Title: Methanococcus maripaludis rpl30 (Large ribosomal subunit protein uL30) [Q6LXD2]

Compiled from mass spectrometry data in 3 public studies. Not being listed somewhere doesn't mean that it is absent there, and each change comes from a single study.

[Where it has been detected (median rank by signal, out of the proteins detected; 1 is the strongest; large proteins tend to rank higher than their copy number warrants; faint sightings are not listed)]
cultured cells (Methanococcus maripaludis with Desulfovibrio vulgaris)  no. 230 of 3000 (1 study)
cultured cells  no. 130 of 730 (3 studies, 73 to 180)

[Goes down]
HR2 coculture sample 300 vs ancestral coculture [syntrophic coculture of Methanococcus maripaludis and Desulfovibrio vulgaris]: 1.9-fold (n=5)
HR2 coculture sample 1000 vs ancestral coculture [syntrophic coculture of Methanococcus maripaludis and Desulfovibrio vulgaris]: 3-fold (n=5)